PHYHIPL – Phytanoyl-CoA 2-hydroxylase interacting protein like, Sus scrofa

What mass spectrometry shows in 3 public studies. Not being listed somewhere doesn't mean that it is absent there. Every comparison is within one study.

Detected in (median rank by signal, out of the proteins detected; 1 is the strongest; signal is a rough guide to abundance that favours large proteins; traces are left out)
- cerebral cortex: rank 310 of 4600 (1 study)
- caudate nucleus: rank 400 of 5100 (1 study)
- liver: rank 3200 of 5600 (1 study)
- pituitary gland: rank 4000 of 6400 (1 study)